# Fam184b Protein FAM184B, Mus musculus [Q0KK56]

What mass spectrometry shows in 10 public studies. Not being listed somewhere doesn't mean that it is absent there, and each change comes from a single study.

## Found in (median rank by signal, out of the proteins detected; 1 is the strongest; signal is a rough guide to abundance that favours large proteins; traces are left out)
- brainstem — rank 740 of 3300 (1 study)
- cortical GFP-negative cells — rank 1500 of 4700 (1 study)
- cortical neurons — rank 4300 of 8600 (1 study)
- hippocampal neurons — rank 5300 of 8000 (1 study)
- striatum — rank 5800 of 8800 (1 study)
- primary neurons — rank 6400 of 9200 (1 study)

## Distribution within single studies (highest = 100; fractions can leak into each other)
- fractions of neural stem cells: nucleus 100, cytosol 30, whole 25

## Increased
- DSS colitis day 80 vs healthy [decellularized extracellular matrix of colon from mice]: 5× (n=5)

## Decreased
- zileuton vs vehicle gel, both with imiquimod [back skin of adult mice]: quantified only in IMQ + vehicle (n=6)

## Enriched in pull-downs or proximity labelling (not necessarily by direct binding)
- TurboID-TTP pull-down vs TurboID alone, both after LPS for 4 h [streptavidin pull-downs of biotinylated proteins from mouse RAW264.7 macrophage cells expressing TurboID]: 2.8× (n=3)
- TurboID-TTP pull-down vs TurboID alone, both after epoxomicin for 4 h [streptavidin pull-downs of biotinylated proteins from mouse RAW264.7 macrophage cells expressing TurboID]: 2.5× (n=3)

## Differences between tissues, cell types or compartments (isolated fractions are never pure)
- nucleus vs whole cell input [mouse neural stem cells]: 3.8× higher (n=4)
- nucleus vs cytosol [mouse neural stem cells]: 3.3× higher (n=4)